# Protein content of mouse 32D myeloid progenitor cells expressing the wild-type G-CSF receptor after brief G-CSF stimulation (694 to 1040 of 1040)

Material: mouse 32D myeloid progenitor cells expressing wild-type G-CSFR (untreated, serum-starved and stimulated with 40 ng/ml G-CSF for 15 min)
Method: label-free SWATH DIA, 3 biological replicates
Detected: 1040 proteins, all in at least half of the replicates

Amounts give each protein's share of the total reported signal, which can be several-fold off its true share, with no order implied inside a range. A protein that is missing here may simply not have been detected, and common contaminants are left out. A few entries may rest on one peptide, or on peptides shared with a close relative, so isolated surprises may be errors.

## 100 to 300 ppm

| Symbol | Description |
| --- | --- |
| Abce1 | ATP-binding cassette sub-family E member 1 |
| Acaa1a | 3-ketoacyl-CoA thiolase A, peroxisomal |
| Acadm | Medium-chain specific acyl-CoA dehydrogenase, mitochondrial |
| Acadsb | Short/branched chain specific acyl-CoA dehydrogenase, mitochondrial |
| Adam10 | Disintegrin and metalloproteinase domain-containing protein 10 |
| Adk | Adenosine kinase |
| Aimp1 | Aminoacyl tRNA synthase complex-interacting multifunctional protein 1 |
| Ak4 | Adenylate kinase 4, mitochondrial |
| Akr1b1 | Aldo-keto reductase family 1 member B1 |
| Aldh1a1 | Aldehyde dehydrogenase 1A1 |
| Ap2b1 | AP-2 complex subunit beta |
| Apex1 | DNA repair nuclease/redox regulator APEX1 |
| Atp6v0d1 | V-type proton ATPase subunit d 1 |
| Atp6v1g1 | V-type proton ATPase subunit G 1 |
| Atxn10 | Ataxin-10 |
| Capza2 | F-actin-capping protein subunit alpha-2 |
| Casp6 | Caspase-6 |
| Ccs | Copper chaperone for superoxide dismutase |
| Celf1 | CUGBP Elav-like family member 1 |
| Chchd3 | MICOS complex subunit Mic19 |
| Clybl | Citramalyl-CoA lyase, mitochondrial |
| Cnot1 | CCR4-NOT transcription complex subunit 1 |
| Cops4 | COP9 signalosome complex subunit 4 |
| Cox6b1 | Cytochrome c oxidase subunit 6B1 |
| Cox6c | Cytochrome c oxidase subunit 6C |
| Cpne1 | Copine-1 |
| Cpsf6 | Cleavage and polyadenylation specificity factor subunit 6 |
| Csde1 | Cold shock domain-containing protein E1 |
| Csnk2b | Casein kinase II subunit beta |
| Cstb | Cystatin-B |
| Cyb5b | Cytochrome b5 type B |
| Cyfip1 | Cytoplasmic FMR1-interacting protein 1 |
| Dlat | Dihydrolipoyllysine-residue acetyltransferase component of pyruvate dehydrogenase complex, mitochondrial |
| Dnph1 | 5-hydroxymethyl-dUMP N-hydrolase |
| Dync1li1 | Cytoplasmic dynein 1 light intermediate chain 1 |
| Eif3j2 | Eukaryotic translation initiation factor 3 subunit J-B |
| Erlin2 | Erlin-2 |
| Erp44 | Endoplasmic reticulum resident protein 44 |
| Exosc2 | Exosome complex component RRP4 |
| Fabp5 | Fatty acid-binding protein 5 |
| Fis1 | Mitochondrial fission 1 protein |
| Fnbp1 | Formin-binding protein 1 |
| Fth1 | Ferritin heavy chain |
| Gcn1 | Stalled ribosome sensor GCN1 |
| Get3 | ATPase GET3 |
| Gfus | GDP-L-fucose synthase |
| Gmps | GMP synthase [glutamine-hydrolyzing] |
| Gnb1 | Guanine nucleotide-binding protein G(I)/G(S)/G(T) subunit beta-1 |
| Gnpda1 | Glucosamine-6-phosphate deaminase 1 |
| Got2 | Aspartate aminotransferase, mitochondrial |
| Gpatch4 | G patch domain-containing protein 4 |
| Gstp1 | Glutathione S-transferase P 1 |
| H1-1 | Histone H1.1 |
| Hars1 | Histidine--tRNA ligase, cytoplasmic |
| Hibch | 3-hydroxyisobutyryl-CoA hydrolase, mitochondrial |
| Hk2 | Hexokinase-2 |
| Hnrnpa3 | Heterogeneous nuclear ribonucleoprotein A3 |
| Hnrnpm | Heterogeneous nuclear ribonucleoprotein M |
| Hnrnpul2 | Heterogeneous nuclear ribonucleoprotein U-like protein 2 |
| Hsd17b12 | Very-long-chain 3-oxoacyl-CoA reductase |
| Hyou1 | Hypoxia up-regulated protein 1 |
| Itgb2 | Integrin beta-2 |
| Kdm1a | Lysine-specific histone demethylase 1A |
| Kif2a | Kinesin-like protein KIF2A |
| Kpna3 | Importin subunit alpha-4 |
| Lims1 | LIM and senescent cell antigen-like-containing domain protein 1 |
| Lmnb2 | Lamin-B2 |
| Lnpep | Leucyl-cystinyl aminopeptidase |
| Man2b2 | Epididymis-specific alpha-mannosidase |
| Mapk1 | Mitogen-activated protein kinase 1 |
| Mars1 | Methionine--tRNA ligase, cytoplasmic |
| Matr3 | Matrin-3 |
| Me2 | NAD-dependent malic enzyme, mitochondrial |
| Msmo1 | Methylsterol monooxygenase 1 |
| Mta1 | Metastasis-associated protein MTA1 |
| Mtco2 | Cytochrome c oxidase subunit 2 |
| Ncf2 | Neutrophil cytosol factor 2 |
| Ndufa12 | NADH dehydrogenase [ubiquinone] 1 alpha subcomplex subunit 12 |
| Ndufa9 | NADH dehydrogenase [ubiquinone] 1 alpha subcomplex subunit 9, mitochondrial |
| Ndufv2 | NADH dehydrogenase [ubiquinone] flavoprotein 2, mitochondrial |
| Nip7 | 60S ribosome subunit biogenesis protein NIP7 homolog |
| Nmt1 | Glycylpeptide N-tetradecanoyltransferase 1 |
| Nnt | NAD(P) transhydrogenase, mitochondrial |
| Nomo1 | BOS complex subunit NOMO1 |
| Nop2 | 28S rRNA (cytosine-C(5))-methyltransferase |
| Nop56 | Nucleolar protein 56 |
| Nop58 | Nucleolar protein 58 |
| Nrdc | Nardilysin |
| Otub1 | Ubiquitin thioesterase OTUB1 |
| Pcyox1l | Prenylcysteine oxidase 1-like |
| Pdap1 | 28 kDa heat- and acid-stable phosphoprotein |
| Pdcd10 | Programmed cell death protein 10 |
| Pds5a | Sister chromatid cohesion protein PDS5 homolog A |
| Pfkl | ATP-dependent 6-phosphofructokinase, liver type |
| Pld4 | 5'-3' exonuclease PLD4 |
| Plek | Pleckstrin |
| Plin3 | Perilipin-3 |
| Ppp1cb | Serine/threonine-protein phosphatase PP1-beta catalytic subunit |
| Prkaca | cAMP-dependent protein kinase catalytic subunit alpha |
| Prps1 | Ribose-phosphate pyrophosphokinase 1 |
| Psmb3 | Proteasome subunit beta type-3 |
| Psmg4 | Proteasome assembly chaperone 4 |
| Rpl10 | Large ribosomal subunit protein uL16 |
| Rpn2 | Dolichyl-diphosphooligosaccharide--protein glycosyltransferase subunit 2 |
| Rprd1b | Regulation of nuclear pre-mRNA domain-containing protein 1B |
| Rps24 | Small ribosomal subunit protein eS24 |
| Rsl1d1 | Ribosomal L1 domain-containing protein 1 |
| Scamp3 | Secretory carrier-associated membrane protein 3 |
| Sdf2l1 | Stromal cell-derived factor 2-like protein 1 |
| Sec23b | Protein transport protein Sec23B |
| Sec61b | Protein transport protein Sec61 subunit beta |
| Septin11 | Septin-11 |
| Sf3a1 | Splicing factor 3A subunit 1 |
| Skp1 | S-phase kinase-associated protein 1 |
| Slc2a1 | Solute carrier family 2, facilitated glucose transporter member 1 |
| Slc2a3 | Solute carrier family 2, facilitated glucose transporter member 3 |
| Smarce1 | SWI/SNF-related matrix-associated actin-dependent regulator of chromatin subfamily E member 1 |
| Smu1 | WD40 repeat-containing protein SMU1 |
| Snu13 | NHP2-like protein 1 |
| Snx6 | Sorting nexin-6 |
| Sod2 | Superoxide dismutase [Mn], mitochondrial |
| Sord | Sorbitol dehydrogenase |
| Sri | Sorcin |
| Ssr4 | Translocon-associated protein subunit delta |
| Ssu72 | RNA polymerase II subunit A C-terminal domain phosphatase SSU72 |
| Stxbp5 | Syntaxin-binding protein 5 |
| Swap70 | Switch-associated protein 70 |
| Tm9sf3 | Transmembrane 9 superfamily member 3 |
| Tmx1 | Thioredoxin-related transmembrane protein 1 |
| Top1 | DNA topoisomerase 1 |
| Tpd52 | Tumor protein D52 |
| Uba3 | NEDD8-activating enzyme E1 catalytic subunit |
| Vwa5a | von Willebrand factor A domain-containing protein 5A |
| Wdr1 | WD repeat-containing protein 1 |
| Ywhab | 14-3-3 protein beta/alpha |
| Ywhah | 14-3-3 protein eta |

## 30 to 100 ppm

| Gene name | Protein |
| --- | --- |
| Abcb7 | Iron-sulfur clusters transporter ABCB7, mitochondrial |
| Abcf1 | ATP-binding cassette sub-family F member 1 |
| Acadl | Long-chain specific acyl-CoA dehydrogenase, mitochondrial |
| Acads | Short-chain specific acyl-CoA dehydrogenase, mitochondrial |
| Acy1 | Aminoacylase-1 |
| Add3 | Gamma-adducin |
| Adss1 | Adenylosuccinate synthetase isozyme 1 |
| Ahcyl1 | S-adenosylhomocysteine hydrolase-like protein 1 |
| Akr1a1 | Aldo-keto reductase family 1 member A1 |
| Aldh3a2 | Aldehyde dehydrogenase family 3 member A2 |
| Anxa1 | Annexin A1 |
| Ap1s1 | AP-1 complex subunit sigma-1A |
| Ap2m1 | AP-2 complex subunit mu |
| Arhgap45 | Rho GTPase-activating protein 45 |
| Asah1 | Acid ceramidase |
| Asns | Asparagine synthetase [glutamine-hydrolyzing] |
| Atp5f1c | ATP synthase F(1) complex subunit gamma, mitochondrial |
| Atp5f1d | ATP synthase F(1) complex subunit delta, mitochondrial |
| Bin2 | Bridging integrator 2 |
| Capn2 | Calpain-2 catalytic subunit |
| Capns1 | Calpain small subunit 1 |
| Cars1 | Cysteine--tRNA ligase, cytoplasmic |
| Cat | Catalase |
| Cdc23 | Cell division cycle protein 23 homolog |
| Cdk4 | Cyclin-dependent kinase 4 |
| Cisd1 | CDGSH iron-sulfur domain-containing protein 1 |
| Ckap5 | Cytoskeleton-associated protein 5 |
| Cmas | N-acylneuraminate cytidylyltransferase |
| Cnn3 | Calponin-3 |
| Colgalt1 | Procollagen galactosyltransferase 1 |
| Comtd1 | Catechol O-methyltransferase domain-containing protein 1 |
| Coq9 | Ubiquinone biosynthesis protein COQ9, mitochondrial |
| Cse1l | Exportin-2 |
| Ctps1 | CTP synthase 1 |
| Ddx18 | ATP-dependent RNA helicase DDX18 |
| Dhrs1 | Dehydrogenase/reductase SDR family member 1 |
| Dnmt1 | DNA (cytosine-5)-methyltransferase 1 |
| Dpp3 | Dipeptidyl peptidase 3 |
| Ehd1 | EH domain-containing protein 1 |
| Eif4b | Eukaryotic translation initiation factor 4B |
| Epb41 | Protein 4.1 |
| Esd | S-formylglutathione hydrolase |
| Ewsr1 | RNA-binding protein EWS |
| Exosc9 | Exosome complex component RRP45 |
| Fam162a | Protein FAM162A |
| Fdxr | NADPH:adrenodoxin oxidoreductase, mitochondrial |
| Fkbp1a | Peptidyl-prolyl cis-trans isomerase FKBP1A |
| Fus | RNA-binding protein FUS |
| Gaa | Lysosomal alpha-glucosidase |
| Gclm | Glutamate--cysteine ligase regulatory subunit |
| Gda | Guanine deaminase |
| Glrx5 | Glutaredoxin-related protein 5, mitochondrial |
| Gmds | GDP-mannose 4,6 dehydratase |
| Gnpnat1 | Glucosamine 6-phosphate N-acetyltransferase |
| Golt1b | Vesicle transport protein GOT1B |
| Gtpbp1 | GTP-binding protein 1 |
| H1-0 | Histone H1.0 |
| H2-D1 | H-2 class I histocompatibility antigen, D-K alpha chain |
| Hnrnpf | Heterogeneous nuclear ribonucleoprotein F |
| Hnrnph2 | Heterogeneous nuclear ribonucleoprotein H2 |
| Ipo7 | Importin-7 |
| Isyna1 | Inositol-3-phosphate synthase 1 |
| Lamp1 | Lysosome-associated membrane glycoprotein 1 |
| Lmna | Prelamin-A/C |
| Lmnb1 | Lamin-B1 |
| Lsm2 | U6 snRNA-associated Sm-like protein LSm2 |
| Mogs | Mannosyl-oligosaccharide glucosidase |
| Mpc2 | Mitochondrial pyruvate carrier 2 |
| Mrto4 | mRNA turnover protein 4 homolog |
| Msh6 | DNA mismatch repair protein Msh6 |
| Nadk2 | NAD kinase 2, mitochondrial |
| Nap1l4 | Nucleosome assembly protein 1-like 4 |
| Napa | Alpha-soluble NSF attachment protein |
| Ndufb4 | NADH dehydrogenase [ubiquinone] 1 beta subcomplex subunit 4 |
| Ndufv1 | NADH dehydrogenase [ubiquinone] flavoprotein 1, mitochondrial |
| Nherf1 | Na(+)/H(+) exchange regulatory cofactor NHE-RF1 |
| Nif3l1 | NIF3-like protein 1 |
| Nme2 | Nucleoside diphosphate kinase B |
| Npm1 | Nucleophosmin |
| Nras | GTPase NRas |
| Nsun2 | RNA cytosine C(5)-methyltransferase NSUN2 |
| Nup155 | Nuclear pore complex protein Nup155 |
| Nup160 | Nuclear pore complex protein Nup160 |
| Nup54 | Nuclear pore complex protein Nup54 |
| Oat | Ornithine aminotransferase, mitochondrial |
| Oga | Protein O-GlcNAcase |
| Opa1 | Dynamin-like GTPase OPA1, mitochondrial |
| Osbp | Oxysterol-binding protein 1 |
| Ostf1 | Osteoclast-stimulating factor 1 |
| Pafah2 | Platelet-activating factor acetylhydrolase 2, cytoplasmic |
| Pdcd5 | Programmed cell death protein 5 |
| Pdxk | Pyridoxal kinase |
| Pigk | GPI-anchor transamidase |
| Plrg1 | Pleiotropic regulator 1 |
| Pmpcb | Mitochondrial-processing peptidase subunit beta |
| Ppp2r2a | Serine/threonine-protein phosphatase 2A 55 kDa regulatory subunit B alpha isoform |
| Prps2 | Ribose-phosphate pyrophosphokinase 2 |
| Psmc3 | 26S proteasome regulatory subunit 6A |
| Psmc5 | 26S proteasome regulatory subunit 8 |
| Ptpn2 | Tyrosine-protein phosphatase non-receptor type 2 |
| Ptprcap | Protein tyrosine phosphatase receptor type C-associated protein |
| Pycr3 | Pyrroline-5-carboxylate reductase 3 |
| Rab21 | Ras-related protein Rab-21 |
| Rac1 | Ras-related C3 botulinum toxin substrate 1 |
| Rbbp7 | Histone-binding protein RBBP7 |
| Rbm14 | RNA-binding protein 14 |
| Rcc1 | Regulator of chromosome condensation |
| Rdh11 | Retinol dehydrogenase 11 |
| Rexo2 | Oligoribonuclease, mitochondrial |
| Rnpep | Aminopeptidase B |
| Rpa1 | Replication protein A 70 kDa DNA-binding subunit |
| Rpl31 | Large ribosomal subunit protein eL31 |
| Rpl35 | Large ribosomal subunit protein uL29 |
| Rps17 | Small ribosomal subunit protein eS17 |
| Rrbp1 | Ribosome-binding protein 1 |
| Rrm2 | Ribonucleoside-diphosphate reductase subunit M2 |
| RTRAF | RNA transcription, translation and transport factor protein |
| Scaf8 | SR-related and CTD-associated factor 8 |
| Sec61a1 | Protein transport protein Sec61 subunit alpha isoform 1 |
| Septin2 | Septin-2 |
| Sf3a3 | Splicing factor 3A subunit 3 |
| Smarca5 | SWI/SNF-related matrix-associated actin-dependent regulator of chromatin subfamily A member 5 |
| Smarcd2 | SWI/SNF-related matrix-associated actin-dependent regulator of chromatin subfamily D member 2 |
| Smc4 | Structural maintenance of chromosomes protein 4 |
| Smchd1 | Structural maintenance of chromosomes flexible hinge domain-containing protein 1 |
| Snrpe | Small nuclear ribonucleoprotein E |
| Stat3 | Signal transducer and activator of transcription 3 |
| Strap | Serine-threonine kinase receptor-associated protein |
| Suclg1 | Succinate--CoA ligase [ADP/GDP-forming] subunit alpha, mitochondrial |
| Taldo1 | Transaldolase |
| Tapbp | Tapasin |
| Tbl1xr1 | F-box-like/WD repeat-containing protein TBL1XR1 |
| Tcea1 | Transcription elongation factor A protein 1 |
| Thoc2 | THO complex subunit 2 |
| Thop1 | Thimet oligopeptidase |
| Tmod3 | Tropomodulin-3 |
| Trip13 | Pachytene checkpoint protein 2 homolog |
| Twf2 | Twinfilin-2 |
| Txnl1 | Thioredoxin-like protein 1 |
| Ubap2l | Ubiquitin-associated protein 2-like |
| Ubr4 | E3 ubiquitin-protein ligase UBR4 |
| Ubxn1 | UBX domain-containing protein 1 |
| Uqcrh | Cytochrome b-c1 complex subunit 6, mitochondrial |
| Uso1 | General vesicular transport factor p115 |
| Usp10 | Ubiquitin carboxyl-terminal hydrolase 10 |
| Usp39 | Ubiquitin carboxyl-terminal hydrolase 39 |
| Usp9x | Ubiquitin carboxyl-terminal hydrolase 9X |
| Vkorc1l1 | Vitamin K epoxide reductase complex subunit 1-like protein 1 |
| Wdr3 | WD repeat-containing protein 3 |
| Xpo5 | Exportin-5 |
| Ywhaq | 14-3-3 protein theta |
| Zbtb8os | Protein archease |

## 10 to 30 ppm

| Symbol | Protein |
| --- | --- |
| Abcd3 | ATP-binding cassette sub-family D member 3 |
| Apool | MICOS complex subunit Mic27 |
| Arpc3 | Actin-related protein 2/3 complex subunit 3 |
| Bax | Apoptosis regulator BAX |
| Cnbp | CCHC-type zinc finger nucleic acid binding protein |
| Dtymk | Thymidylate kinase |
| Eci1 | Enoyl-CoA delta isomerase 1, mitochondrial |
| Eif2a | Eukaryotic translation initiation factor 2A |
| Eif5b | Eukaryotic translation initiation factor 5B |
| Emilin2 | EMILIN-2 |
| Gabpa | GA-binding protein alpha chain |
| Hcls1 | Hematopoietic lineage cell-specific protein |
| Heatr3 | HEAT repeat-containing protein 3 |
| Hm13 | Signal peptide peptidase |
| Hmbs | Porphobilinogen deaminase |
| Impa2 | Inositol monophosphatase 2 |
| Ipo4 | Importin-4 |
| Itga4 | Integrin alpha-4 |
| Lig1 | DNA ligase 1 |
| Lrrc40 | Leucine-rich repeat-containing protein 40 |
| Mia3 | Transport and Golgi organization protein 1 homolog |
| Mrps30 | Large ribosomal subunit protein mL65 |
| Msh2 | DNA mismatch repair protein Msh2 |
| Mvp | Major vault protein |
| Nbeal2 | Neurobeachin-like protein 2 |
| Ndrg1 | Protein NDRG1 |
| Nudc | Nuclear migration protein nudC |
| Nudt21 | Cleavage and polyadenylation specificity factor subunit 5 |
| Pecam1 | Platelet endothelial cell adhesion molecule |
| Plpbp | Pyridoxal phosphate homeostasis protein |
| Ppid | Peptidyl-prolyl cis-trans isomerase D |
| Prpf19 | Pre-mRNA-processing factor 19 |
| Psme3 | Proteasome activator complex subunit 3 |
| Rab8a | Ras-related protein Rab-8A |
| Raver1 | Ribonucleoprotein PTB-binding 1 |
| Rpl37a | Large ribosomal subunit protein eL43 |
| Rps15 | Small ribosomal subunit protein uS19 |
| Rps27 | Small ribosomal subunit protein eS27 |
| Sec23a | Protein transport protein Sec23A |
| Slc16a1 | Monocarboxylate transporter 1 |
| Spr | Sepiapterin reductase |
| Srp19 | Signal recognition particle 19 kDa protein |
| Txndc5 | Thioredoxin domain-containing protein 5 |
| Unc13d | Protein unc-13 homolog D |
| Usp14 | Ubiquitin carboxyl-terminal hydrolase 14 |
| Vps13c | Intermembrane lipid transfer protein VPS13C |
| Wdr12 | Ribosome biogenesis protein WDR12 |

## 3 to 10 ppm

| Symbol | Name |
| --- | --- |
| Alyref | THO complex subunit 4 |
| Cyp11a1 | Cholesterol side-chain cleavage enzyme, mitochondrial |
| H1-4 | Histone H1.4 |
| Kpna4 | Importin subunit alpha-3 |
| Lgals3 | Galectin-3 |
| Pmpca | Mitochondrial-processing peptidase subunit alpha |
| Rab10 | Ras-related protein Rab-10 |
| Rpl28 | Large ribosomal subunit protein eL28 |
| Sars2 | Serine--tRNA ligase, mitochondrial |
| Stx4 | Syntaxin-4 |
| Tnfaip8 | Tumor necrosis factor alpha-induced protein 8 |

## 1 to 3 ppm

| Gene name | Protein name |
| --- | --- |
| Nup85 | Nuclear pore complex protein Nup85 |